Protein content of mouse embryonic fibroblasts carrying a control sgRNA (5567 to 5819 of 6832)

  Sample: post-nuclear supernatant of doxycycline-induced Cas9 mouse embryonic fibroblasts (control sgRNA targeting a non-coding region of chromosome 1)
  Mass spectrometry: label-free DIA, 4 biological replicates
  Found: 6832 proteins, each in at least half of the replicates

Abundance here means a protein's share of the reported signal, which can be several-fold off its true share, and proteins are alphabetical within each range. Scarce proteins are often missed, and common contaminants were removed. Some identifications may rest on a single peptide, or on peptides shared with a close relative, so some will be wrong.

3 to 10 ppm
2200002D01Rik; Aamdc; Abcc5; Abitram; Acad10; Acad11; Actr6; Adat1.
Aftph; Agap1; Aif1l; Alg13; Ambra1; Ammecr1l; Ankib1; Ano8.
Ap1ar; Ap1g2; Ap5z1; Aplf; Apobr; Apol9a; Appl2; Arhgap12.
Arhgdib; Arl14ep; Arl5a; Arsa; Atf6; Atf6b; Atg13; Atp5mc2.
Atp6v1f; Bcl2; Bcor; Brat1; Casp12; Casp9; Cav2; Ccdc12.
Ccdc186; Ccm2; Cdc45; Cdk5rap1; Cdr2l; Cenph; Chst12; Cisd3.
Ciz1; Cnnm4; Cnot6; Cnp; Cox19; Cpeb4; Csnk1g3; Ctif.
Daxx; Dbr1; Dcxr; Ddhd2; Dhdds; Dus4l; Dvl1; Dync2li1.
Dynll2; E2f5; Efhd2; Emsy; Etnk1; Exoc6; Ext1; Fam8a1.
Fars2; Fbxl18; Fbxo5; Fcgrt; Fcho2; Fiz1; Flrt2; Fmc1.
Fv1; Galns; Gemin6; Gemin8; Gfod1; Gga2; Ggh; Ggnbp2.
Gmip; Gpalpp1; Gps2; Gpsm1; Gse1; Gtpbp6; Hdac10; Hivep2.
Hpdl; Ibtk; Ift22; Imp3; Isca2; Itprip; Jade1; Kat2a.
Kdm4b; Kif3b; Klf3; Klhdc2; Ldlrap1; Lrrc8e; Mak16; Map3k3.
Marf1; Mcm10; Mcoln1; Mcur1; Mea1; Med10; Med11; Mef2a.
Metap1d; Mettl6; Mex3d; Mib1; Mllt3; Mlxip; Mms22l; Mocs2.
Mrps18c; mt-Nd2; Mtbp; Mtfr2; Mul1; Nagpa; Natd1; Ncoa3.
Nid1; Nkapd1; Nme4; Noc3l; Nrbf2; Nrbp2; Nsl1; P2rx4.
Pals1; Pank4; Peds1; Pex1; Pex16; Pex3; Pfkfb3; Pi4k2b.
Pigb; Pik3cb; Plpp2; Pole2; Pou2f1; Prkag2; Prkd2; Prr12.
Ptpn14; Ptpn6; Ptpre; Ptprf; Uncharacterized protein C9orf40 homolog (Q8VCE4); Protein C19orf12 homolog (Q8WUR0); QNG1; R3hdm2.
Rab3a; Rbm38; Rgl2; Rnpc3; Rpusd2; Rsbn1l; Safb2; Scaf1.
Scaper; Sde2; Sdhaf4; Septin6; Serpinb9; Sgf29; Sh3d19; Six4.
Ska1; Skp2; Slc25a14; Slc25a28; Slc25a51; Slc35f6; Smpd1; Smug1.
Snx30; Snx33; Sphk2; Stambpl1; Stard5; Stk17b; Stk38l; Stxbp2.
Supt20h; Taf4; Tas2r40; Tatdn1; Tdp1; Tdrd7; Tent4a; Tfb1m.
Tfb2m; Tfcp2; Tgm2; Timp2; Tipin; Tmem222; Tmem237; Tmem39b.
Tmem41a; Tnip1; Tpcn1; Traf2; Trappc10; Trim26; Trmt44; Trpc4ap.
Tsc1; Tti2; Tut4; Twnk; Txnip; Txnrd3; Tyw5; Uggt2.
Uqcc4; Urgcp; Uros; Utp11; Utp3; Vamp4; Vezf1; Vps33b.
Vti1a; Wdr75; Xirp2; Ythdc1; Zcrb1; Zfc3h1; Zfhx3; Zfp384.
Zfyve1; Zgpat; Znf346; Znf428; Znf703.